DMD (Dystrophin) in Macaca fascicularis [A0A2K5VTD2]

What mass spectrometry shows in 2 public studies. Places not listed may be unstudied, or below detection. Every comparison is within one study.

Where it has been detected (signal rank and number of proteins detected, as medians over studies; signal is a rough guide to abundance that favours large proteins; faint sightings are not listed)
cerebral cortex: rank 2100 of 5300 (1 study)
liver: rank 1900 of 4300 (1 study)
spinal cord: rank 2800 of 5200 (1 study)